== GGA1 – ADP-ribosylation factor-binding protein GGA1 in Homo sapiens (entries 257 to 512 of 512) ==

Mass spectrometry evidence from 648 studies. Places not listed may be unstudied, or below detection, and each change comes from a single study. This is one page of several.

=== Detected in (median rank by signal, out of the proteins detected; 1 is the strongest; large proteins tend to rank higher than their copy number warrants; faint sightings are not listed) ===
• cardiac organoids [no. 3300 of 6600 (1 study)]
• osteoblasts [no. 3500 of 7100 (1 study)]
• high-grade glioma [no. 2800 of 4600 (1 study)]
• glioblastoma [no. 3300 of 6400 (3 studies, 2400 to 3600)]
• HMy2.C1R cells [no. 3600 of 7700 (1 study)]
• bone marrow plasma cells [no. 2700 of 4400 (2 studies, 1700 to 3800)]
• nasal epithelium ALI culture (Homo sapiens with Severe acute respiratory syndrome coronavirus 2) [no. 2700 of 4300 (1 study)]
• left ventricle [no. 3100 of 5600 (2 studies)]
• WM239A cells [no. 3500 of 7200 (1 study)]
• retinal pigment epithelium [no. 3500 of 7100 (1 study)]
• OV81.2 cells [no. 3500 of 7200 (1 study)]
• 1BR3-hTERT cells [no. 3600 of 7400 (1 study)]
• subcutaneous adipose tissue [no. 2900 of 4800 (2 studies, 2600 to 3200)]
• granulosa cells [no. 3000 of 5200 (2 studies, 2600 to 3400)]
• entorhinal cortex [no. 2900 of 4800 (1 study)]
• embryoid bodies [no. 3600 of 7200 (1 study)]
• brain endothelial cells [no. 3900 of 8500 (1 study)]
• RKO cells [no. 3400 of 6500 (6 studies, 2600 to 4000)]
• exocrine pancreas parenchyma [no. 3200 of 5900 (1 study)]
• KCNR cells [no. 3900 of 8700 (1 study)]
• organotypic epidermis [no. 3400 of 6700 (1 study)]
• NCI-H1975 cells [no. 3700 of 7900 (1 study)]
• epidermis of skin equivalent [no. 2500 of 3700 (1 study)]
• HL-60 cells [no. 3200 of 5800 (2 studies, 2800 to 3700)]
• monocytes [no. 2600 of 3900 (1 study)]
• MFM223 and MDA-MB-231 cells [no. 3500 of 6900 (1 study)]
• intestinal organoid monolayers (Homo sapiens with microbial community) [no. 3400 of 6300 (1 study)]
• osteosarcoma cells [no. 3600 of 7100 (1 study)]
• medulloblastoma tumor [no. 3800 of 8300 (1 study)]
• hESC-derived organoids [no. 3600 of 7200 (1 study)]
• foreskin fibroblasts [no. 3600 of 7200 (1 study)]
• embryonic stem cells [no. 3800 of 8100 (4 studies, 3000 to 5100)]
• liver sinusoidal endothelial cells [no. 3500 of 6800 (1 study)]
• lung endothelial cells [no. 3900 of 8500 (1 study)]
• iPSC-derived midbrain dopaminergic neurons [no. 3500 of 6800 (2 studies, 3300 to 3700)]
• PC-3 cells [no. 3700 of 7500 (5 studies, 2500 to 4700)]
• H460 cells [no. 3400 of 6500 (1 study)]
• JJN-3 cells [no. 3900 of 8400 (1 study)]
• SK-N-BE(2)-C cells [no. 2900 of 4700 (1 study)]
• neural progenitor cells [no. 3600 of 7300 (3 studies, 2300 to 3900)]
• bone marrow mesenchymal stromal cells [no. 3300 of 5800 (1 study)]
• SW620 cells [no. 3500 of 6800 (3 studies, 3000 to 3500)]
• BLM cells [no. 3800 of 7700 (1 study)]
• jejunal enterocytes [no. 3400 of 6200 (1 study)]
• K562 cells [no. 3400 of 6100 (19 studies, middle half 2800 to 3700)]
• iPSC-derived astrocytes (Homo sapiens with JC polyomavirus) [no. 3700 of 7600 (1 study)]
• COR-L24 cells [no. 4000 of 8500 (1 study)]
• iPSC-derived dopaminergic neurons [no. 4000 of 8800 (1 study)]
• fibroblasts [no. 3700 of 7300 (1 study)]
• AML cells [no. 3300 of 6000 (3 studies, 3300 to 3800)]
• fibroblasts (Homo sapiens with Murine respirovirus) [no. 3700 of 7300 (1 study)]
• ARPE-19 cells [no. 3500 of 6600 (2 studies, 2600 to 4400)]
• pancreas [no. 3400 of 6200 (1 study)]
• gastric cancer cell lines [no. 3800 of 7500 (1 study)]
• stem cell-derived cerebral organoids [no. 3200 of 5600 (1 study)]
• DLD-1 cells [no. 4200 of 9300 (2 studies, 4000 to 4400)]
• HaCaT cells (Homo sapiens with Human alphaherpesvirus 1) [no. 3300 of 5800 (1 study)]
• dermal fibroblasts [no. 3400 of 6100 (4 studies, 3200 to 4400)]
• cultured breast cell line [no. 3600 of 6900 (1 study)]
• T-REx-293 cells [no. 4100 of 8900 (1 study)]
• brain organoids (Homo sapiens with Oropouche virus) [no. 3200 of 5200 (1 study)]
• iPSC-derived cardiomyocytes [no. 3500 of 6500 (3 studies, 2900 to 4300)]
• SaOS-2 cells [no. 3600 of 7000 (1 study)]
• cervical squamous cell carcinoma cells [no. 3500 of 6300 (1 study)]
• colon cancer cells [no. 3400 of 6100 (1 study)]
• U-87 MG cells [no. 3900 of 7900 (2 studies, 3800 to 4000)]
• cholangiocytes [no. 3800 of 7500 (1 study)]
• umbilical vein endothelial cells [no. 3400 of 5900 (3 studies, 2900 to 3400)]
• MCF-7 cells [no. 3600 of 6700 (16 studies, middle half 2800 to 4200)]
• KBM-7 cells [no. 3800 of 7500 (1 study)]
• SIG-M5 cells [no. 3400 of 5800 (1 study)]
• H1299 cells [no. 3900 of 7500 (2 studies, 3700 to 4100)]
• SD-1 cells [no. 3400 of 5700 (1 study)]
• ME-1 cells [no. 3400 of 5800 (1 study)]
• GAMG cells [no. 3700 of 7000 (2 studies, 2900 to 4600)]
• HUVEC [no. 4100 of 8500 (3 studies, 4100 to 4300)]
• NB4 cells [no. 3500 of 6000 (1 study)]
• SCC13 cells [no. 3000 of 4400 (1 study)]
• jejunal mucosa [no. 3600 of 6400 (1 study)]
• HaCaT cells [no. 4100 of 8400 (3 studies, 3500 to 4800)]
• OCI-AML5 cells [no. 3500 of 5900 (1 study)]
• PANC-1 cells [no. 3800 of 7200 (4 studies, 3300 to 4500)]
• LX-2 cells [no. 3900 of 7300 (2 studies, 3100 to 4700)]
• sperm [no. 3700 of 6800 (2 studies, 3300 to 4200)]
• Caco-2 cells (Homo sapiens with Severe acute respiratory syndrome coronavirus 2) [no. 3300 of 5200 (3 studies, 2400 to 3400)]
• MM6 cells [no. 3500 of 5900 (1 study)]
• pancreatic islets [no. 3800 of 6900 (1 study)]
• HMC3 cells [no. 4100 of 8200 (1 study)]
• SNU-387 cells [no. 3600 of 6300 (2 studies, 3100 to 4200)]
• cancer cell lines [no. 3800 of 6900 (2 studies, 3500 to 4100)]
• H9 embryonic stem cells [no. 3100 of 4600 (1 study)]
• BT-20 cells [no. 4100 of 8100 (1 study)]
• leukemic stem/progenitor cells [no. 4100 of 7800 (1 study)]
• Ewing sarcoma xenograft tumors (Homo sapiens with Mus musculus) [no. 3400 of 5600 (1 study)]
• DKFZ-BT66 cells [no. 3500 of 5700 (1 study)]
• MEG-01 cells [no. 3900 of 7300 (2 studies)]
• CaOV3 cells [no. 3300 of 5000 (1 study)]
• LS174T cells [no. 3600 of 6000 (1 study)]
• mobilized peripheral blood CD34+ cells [no. 4200 of 8300 (1 study)]
• LNCaP cells [no. 3700 of 6400 (4 studies, 2300 to 4000)]
• KG-1 cells [no. 3600 of 6000 (1 study)]
• MelJuSo cells [no. 3800 of 6700 (1 study)]
• 293T cells (Homo sapiens with Severe acute respiratory syndrome coronavirus 2) [no. 4000 of 7600 (1 study)]
• naive T cells [no. 3400 of 5400 (1 study)]
• A673 cells [no. 3700 of 6300 (1 study)]
• SKOV3-IP1 cells [no. 3700 of 6300 (1 study)]
• NCI-H2030 cells [no. 3700 of 6200 (1 study)]
• A375 cells [no. 4200 of 8000 (5 studies, 2900 to 5500)]
• kidney [no. 3800 of 6400 (1 study)]
• SK-MEL-2 cells [no. 3800 of 6600 (1 study)]
• myocardium [no. 3600 of 6000 (1 study)]
• pancreatic stroma [no. 3400 of 5300 (1 study)]
• RS4;11 cells [no. 3600 of 5800 (1 study)]
• endothelial colony forming cells [no. 4300 of 8300 (1 study)]
• 293T cells [no. 4100 of 7600 (1 study)]
• JeKo-1 cells [no. 3500 of 5500 (1 study)]
• DKFZ-BT40 cells [no. 3600 of 5600 (1 study)]
• peripheral blood leukemia cells [no. 3600 of 5800 (1 study)]
• glioma stem cells [no. 4400 of 8500 (2 studies, 3900 to 4900)]
• left atrium [no. 3500 of 5300 (1 study)]
• right atrium [no. 3500 of 5200 (2 studies, 3400 to 3500)]
• skin [no. 3500 of 5300 (2 studies, 3400 to 3500)]
• T cells [no. 3400 of 5100 (3 studies, 2100 to 3500)]
• OVSAHO cells [no. 3400 of 5000 (1 study)]
• ERα-CALUX cells [no. 3300 of 4700 (1 study)]
• MIA PaCa-2 cells [no. 4000 of 7000 (3 studies, 3400 to 5100)]
• cancer-associated fibroblasts [no. 3900 of 6700 (2 studies, 3600 to 4200)]
• SK-N-BE(2) cells (Homo sapiens with Human alphaherpesvirus 3) [no. 3600 of 5600 (1 study)]
• substantia nigra [no. 3400 of 5000 (2 studies, 3200 to 3600)]
• KG-1a cells [no. 3700 of 6000 (1 study)]
• memory T cells [no. 3600 of 5500 (1 study)]
• LS1034 cells [no. 4300 of 7900 (1 study)]
• TT cells [no. 4400 of 8100 (1 study)]
• SET-2 cells [no. 3700 of 5900 (1 study)]
• A549 cells (Homo sapiens with Influenza A virus) [no. 4600 of 8800 (2 studies, 4500 to 4600)]
• UT-7 cells [no. 3700 of 5900 (1 study)]
• pancreatic cancer cells [no. 4100 of 7000 (2 studies, 3900 to 4300)]
• TIG-3 cells [no. 4000 of 6700 (1 study)]
• Huh7 cells (Homo sapiens with Severe acute respiratory syndrome coronavirus 2) [no. 4300 of 7600 (1 study)]
• Mono-Mac-6 cells [no. 3800 of 6000 (1 study)]
• tumor pericytes [no. 3700 of 5600 (1 study)]
• OVCAR-8 cells [no. 4000 of 6300 (2 studies, 3400 to 4500)]
• OECM-1 cells [no. 4100 of 6700 (1 study)]
• HEL92.1.7 cells [no. 3800 of 5800 (1 study)]
• A549 cells [no. 4300 of 7400 (14 studies, middle half 3400 to 4800)]
• A431 cells [no. 4500 of 8000 (2 studies, 4100 to 4900)]
• iPSC-derived endothelial cells [no. 4100 of 6700 (1 study)]
• choroid plexus organoids [no. 4000 of 6300 (1 study)]
• exocrine pancreas [no. 4200 of 6700 (1 study)]
• CD8+ CAR-T cells [no. 4100 of 6400 (1 study)]
• PSN1 cells [no. 4800 of 8900 (1 study)]
• breast [no. 4200 of 6600 (2 studies, 3600 to 4700)]
• VCaP cells [no. 4300 of 7100 (1 study)]
• HT-1080 cells [no. 4800 of 8500 (2 studies, 4600 to 4900)]
• liver metastasis [no. 4300 of 7000 (1 study)]
• MEL202 R625G-DEG cells [no. 4600 of 7900 (1 study)]
• dermal microvascular endothelial cells [no. 4300 of 6700 (2 studies, 4200 to 4300)]
• lung tumor [no. 4300 of 6800 (2 studies, 3900 to 4800)]
• tumor [no. 4100 of 6200 (1 study)]
• SU.86.86 cells [no. 4700 of 7900 (1 study)]
• HUVEC-CS cells [no. 4100 of 5900 (1 study)]
• iPSC-derived midbrain progenitor cells [no. 4300 of 6700 (1 study)]
• colorectal adenoma [no. 4200 of 6300 (2 studies, 3400 to 5000)]
• induced hepatocytes [no. 4100 of 5900 (1 study)]
• HepG2 cells [no. 4900 of 8200 (8 studies, middle half 4500 to 5000)]
• iPSC-derived astrocytes [no. 4500 of 6900 (2 studies, 4400 to 4500)]
• NCI-H660 cells [no. 5300 of 9500 (1 study)]
• iPSC-derived cardiac cells [no. 4500 of 6800 (1 study)]
• PEO1 cells [no. 4300 of 6300 (1 study)]
• HFFF2 cells (Homo sapiens with Human betaherpesvirus 5) [no. 4600 of 6800 (1 study)]
• A549-hACE2 cells (Homo sapiens with Severe acute respiratory syndrome coronavirus 2) [no. 4600 of 6700 (1 study)]
• placenta barrier model [no. 4700 of 7000 (1 study)]
• metastatic pancreatic ductal adenocarcinoma tumor [no. 4700 of 7000 (1 study)]
• head and neck squamous cell carcinoma tumor [no. 5500 of 9200 (1 study)]
• SW1463 cells [no. 5400 of 8600 (1 study)]

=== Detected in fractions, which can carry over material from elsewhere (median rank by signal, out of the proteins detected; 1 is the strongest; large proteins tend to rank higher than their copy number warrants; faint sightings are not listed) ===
• HEK293F cells, cytoplasm [no. 1500 of 5700 (1 study)]
• Huh7 cells, cytoplasm [no. 1700 of 5700 (1 study)]

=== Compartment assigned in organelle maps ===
• cytosol (UniProt gives Golgi and endosome membrane) [U2OS cells, Flp-In 293 cells, HEK293 cells, SGBS adipocytes, iNeurons, A549 cells]
• cytosol, including cytoskeleton (UniProt gives Golgi and endosome membrane) [HCC827 cells, MCF7 cells, NCI-H322 cells]

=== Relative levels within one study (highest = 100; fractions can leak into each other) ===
• MM1 cells 100, PL-21 cells 74, EOL-1 cells 69, THP-1 cells 68, down to HEL92.1.7 cells 32
• SK-MEL-1 cells 100, SH-4 cells 91, G-361 cells 86, SK-MEL-3 cells 50, down to A375 cells 40
• COR-L24 cells 100, TT cells 64, SU.86.86 cells 48, KYSE-270 cells 18
• HEK293T cells 100, Jurkat cells 80, CAL-33 cells 70, SK-N-AS cells 33
• Hep3B cells 100, SNU-387 cells 91, Huh7 cells 77, HuH-6 cells 69, down to SNU-182 cells 31
• SW1990 cells 100, HPAC cells 75, Panc 10.05 cells 59, PANC-1 cells 35, down to MIA PaCa-2 cells 16
• Hep3B cells 100, SNU-387 cells 90, Huh7 cells 77, Huh-6 cells 68, down to SNU-182 cells 31
• fractions of neural stem cells: cytosol 100, whole 97, nucleus 28
• NOMO-1 cells 100, MOLM-16 cells 81, K562 cells 46

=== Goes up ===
• PeS-9 (4 µM, 48 h) vs DMSO vehicle, in human 22Rv1 prostate cancer cells: quantified only in PeS-9 48 h (n=3)
• 22Rv1 prostate cancer cells vs benign RWPE-1 cells, both in MEM, in human 22Rv1 prostate cancer cells vs human RWPE-1 benign prostate epithelial cells: 2.7× (n=3)
• SARS-CoV-2 infection vs mock, in primary human brain astrocytes cultured from healthy cortical tissue: 1.3× (n=3)
• 24 h after induction vs uninduced, both DMSO vehicle, in chromatin fraction of human BLaER1 cells: 1.6× (n=3)
• triple-negative breast tumor vs matched adjacent non-tumor tissue, in surgically resected breast tissue from patients with triple-negative breast cancer: 1.6× (n=9)
• SARS-CoV-2 infection (24 h) vs mock, in human Calu-3 cells: 1.4× (n=3)
• cortical organoids (IDMA medium) vs undifferentiated iPSCs, in 10-week cortical organoids differentiated from human induced pluripotent stem cells vs human induced pluripotent stem cells (UCLiOO017-A-1 line): 1.7× (n=3)
• E326K GCase overexpression vs empty vector, in human Flp-In T-REx HEK293 cells inducibly expressing V5-FLAG-tagged GCase or empty vector: 1.4× (n=2)
• L444P GCase overexpression vs empty vector, in human Flp-In T-REx HEK293 cells inducibly expressing V5-FLAG-tagged GCase or empty vector: 1.3× (n=2)
• ATP5MG-tFT expression vs no fusion protein, in human HEK293 Flp-In T-REx cells: quantified only in ATP5MG-tFT (n=4)
• ATP5MG-tFT vs ILE-Deg-tFT expression, in human HEK293 Flp-In T-REx cells: quantified only in ATP5MG-tFT (n=4)
• day 6 vs day 0 of neuronal differentiation, in H9 human embryonic stem cells differentiating into induced neurons by NGN2 induction: 1.4× (n=2)
• day 8 vs day 0 of neuronal differentiation, in H9 human embryonic stem cells differentiating into induced neurons by NGN2 induction: 1.8× (n=2)
• day 10 vs day 0 of neuronal differentiation, in H9 human embryonic stem cells differentiating into induced neurons by NGN2 induction: 2× (n=2)
• day 12 vs day 0 of neuronal differentiation, in H9 human embryonic stem cells differentiating into induced neurons by NGN2 induction: 2× (n=2)
• day 7 of neuronal induction vs undifferentiated iPSCs, in human iPSC-derived cells carrying doxycycline-inducible NGN2, cultured feeder-free: 1.6× (n=3)
• day 14 of neuronal induction vs undifferentiated iPSCs, in human iPSC-derived cells carrying doxycycline-inducible NGN2, cultured feeder-free: 1.8× (n=3)
• day 60 vs day 5 of maturation, cTnC D65A mutant, in human iPSC-derived cardiomyocytes: 2.2× (n=3)
• iPSC-derived endothelial cells (day 21) vs undifferentiated iPSCs, in human iPSC-derived endothelial cells vs human induced pluripotent stem cells: 3× (n=3)
• day 7 of neuronal differentiation vs undifferentiated iPSCs, in human KOLF2.1J iPSCs differentiated into neurons in culture: 1.6× (n=5)
• day 10 of neuronal differentiation vs undifferentiated iPSCs, in human KOLF2.1J iPSCs differentiated into neurons in culture: 2.1× (n=5)
• day 14 of neuronal differentiation vs undifferentiated iPSCs, in human KOLF2.1J iPSCs differentiated into neurons in culture: 2× (n=5)
• day 21 of neuronal differentiation vs undifferentiated iPSCs, in human KOLF2.1J iPSCs differentiated into neurons in culture: 1.9× (n=5)
• day 28 of neuronal differentiation vs undifferentiated iPSCs, in human KOLF2.1J iPSCs differentiated into neurons in culture: 2× (n=5)
• differentiation day 4 (96 h) vs proliferating myoblasts (day -1), in immortalized human KM155C25 skeletal muscle satellite cells: 1.3× (n=3)
• LNCaP prostate cancer cells vs benign RWPE-1 cells, both in MEM, in human LNCaP prostate cancer cells vs human RWPE-1 benign prostate epithelial cells: 1.9× (n=3)
• day 15 of differentiation vs day 0, wild type, in human LUHMES cells differentiated towards neurons in culture: 2× (n=3)
• lung adenocarcinoma vs matched adjacent normal lung, in surgically resected lung tissue from lung adenocarcinoma patients: 1.6× (n=22)
• M2a (M-CSF, then IL-4 and IL-13) vs M1 (GM-CSF, then LPS and IFN-γ), in primary human monocyte-derived macrophages differentiated in vitro from blood CD14+ monocytes: 2.8× (n=4)
• M2c (M-CSF, then IL-10) vs M1 (GM-CSF, then LPS and IFN-γ), in primary human monocyte-derived macrophages differentiated in vitro from blood CD14+ monocytes: 2.9× (n=4)
• day 10 vs day 1 of differentiation, without IGF1, in primary human myotubes differentiated in culture from skeletal muscle myoblasts in serum-free medium: 1.9× (n=4)
• day 10 vs day 1 of differentiation, with IGF1, in primary human myotubes differentiated in culture from skeletal muscle myoblasts in serum-free medium: 1.9× (n=4)
• PC3 prostate cancer cells vs benign RWPE-1 cells, both in MEM, in human PC3 prostate cancer cells vs human RWPE-1 benign prostate epithelial cells: 1.7× (n=3)
• retinoic acid (7 days) vs vehicle, in human SH-SY5Y neuroblastoma cells: 2.4× (n=3)
• differentiated vs undifferentiated, wild type, in human SH-SY5Y neuroblastoma cells: 3.1× (n=3)

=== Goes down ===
• invasive carcinoma vs FOXJ1-negative epithelium, in laser-microdissected epithelial cells from human fallopian tube lesions and high-grade serous carcinoma: 1.7× (n=6)
• HSV-1 (MOI 0.1, 5 days) vs mock infection, in human iPSC-derived (KOLF2.1J) neurons differentiated for 21 days: 2× (n=3)
• HSV-1 (MOI 1, 5 days) vs mock infection, in human iPSC-derived (KOLF2.1J) neurons differentiated for 21 days: 2.7× (n=3)
• HSV-1 (MOI 5, 5 days) vs mock infection, in human iPSC-derived (KOLF2.1J) neurons differentiated for 21 days: 2.2× (n=3)
• day 7 of differentiation vs day 0 iPSCs, in human Ff-I01 iPSCs differentiated into hepatocyte-like cells in 2D culture: 1.6× (n=3)
• chronic BRAF-inhibitor resistant vs parental, both DMSO-treated, in human K029A melanoma cells: 5× (n=3)
• long-term estrogen-deprived (LTED) vs parental, both serum-starved and unstimulated, in human MCF7 breast cancer cells: 1.7× (n=3)
• long-term estrogen-deprived (LTED) cells in their own estrogen-free medium vs parental cells in normal medium, in human MCF7 breast cancer cells: 1.6× (n=3)
• long-term estrogen deprivation vs parental regular medium, in human MCF7 breast cancer cells: 1.5× (n=3)
• HPV8-E7 wild type vs empty vector, in culture supernatant of human N/TERT keratinocytes grown on fibronectin: quantified only in empty vector (n=6)
• RMC-7977 (168 h) vs DMSO, in human PANC-1 pancreatic cancer cells: 1.5× (n=3)
• day 18 vs day 0 of neuronal induction, 3D culture, in human ReNcell neural stem cells differentiated into neurons: 1.4× (n=2)
• Semliki Forest virus infection vs mock, in human THP-1 cells: 1.5× (n=4)

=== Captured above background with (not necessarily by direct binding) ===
• FLAG-TurboID-UPF1 vs FLAG-TurboID alone, in SMG7 knockout cells, in streptavidin pull-downs of biotinylated proteins from human Flp-In T-REx 293 cells expressing FLAG-TurboID constructs: quantified only in UPF1 SMG7 KO (n=3)
• Kir2.1 Δ314-315 mutant BioID vs transmembrane control BioID, in BirA*-FLAG bait BioID streptavidin pull-downs from human Flp-In T-REx 293 cells: 6.7× (n=3)
• TurboID-CFTR WT pull-down vs non-transfected cells, in streptavidin pull-downs of biotinylated proteins from human HEK293 cells: quantified only in TurboID-CFTR WT (n=4)
• DOR-APEX2 pull-down vs cytoplasmic GFP-APEX2 pull-down, both with non-targeting siRNA, in streptavidin pull-downs of APEX2-biotinylated proteins from human HEK293 Flp-In cells: 2.3× (n=3)
• HA-miniTurboID-DPP9 S730A pull-down vs cells without bait, both with thapsigargin, in streptavidin pull-downs of biotinylated proteins from human HEK293 DPP9 knockout Flp-In T-REx cells: quantified only in mTB-DPP9 S730A bait (n=2)
• TurboID-TMEM192 vs cytosolic TurboID-NES, both after starvation and replenishment, in streptavidin pull-downs of biotinylated proteins from human Flp-In T-REx 293 cells expressing TurboID fusions: 55× (n=3)
• Kv1.3-TurboID fusion pull-down vs non-TurboID control pull-down, in streptavidin pull-downs of biotinylated proteins from human Jurkat T cells: quantified only in Kv1.3-TurboID (n=3)

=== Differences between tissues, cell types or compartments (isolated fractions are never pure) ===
• nucleus vs cytosol, resting cells, in Homo sapiens CD4+ T cells: 3.5× lower (n=3)
• membrane/organelle fraction vs cytosol, resting cells, in Homo sapiens CD4+ T cells: 2.9× lower (n=3)
• isolated cerebral vessels vs bulk cortical tissue, in cortical brain tissue of healthy adult humans: 3.4× lower (n=4)
• FOXJ1-positive vs FOXJ1-negative epithelium, in laser-microdissected epithelial cells from human fallopian tube lesions and high-grade serous carcinoma: 1.6× higher (n=25)
• HT-29 cells vs iPSCs, in Homo sapiens: 1.5× higher (n=3)
• liver sinusoidal endothelial cells vs hepatocytes, in Homo sapiens: 3.5× higher (n=3)
• nucleus vs whole cell input, in human neural stem cells: 3.3× lower (n=4)
• nucleus vs cytosol, in human neural stem cells: 3.4× lower (n=4)
• hSYN1::dTomato+ neurons vs SOX2::EGFP+ progenitors at day 60, in Homo sapiens: 1.4× higher (n=3)
• ductal organoids vs exocrine tissue, in Homo sapiens: quantified only in Ductal organoids (n=2)
• PC3 vs 22RV1 cells, both vehicle controls in full medium, in Homo sapiens: 3.8× lower (n=2)
• fibroblast-like synoviocytes vs mesenchymal stromal cells, in Homo sapiens: 2.7× lower (n=5)

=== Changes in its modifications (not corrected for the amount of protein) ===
• K195 acetylation (Q9UJY5): KANSL2 knockout vs wild type, in human JJN3 multiple myeloma cells: 1.4× higher (n=4)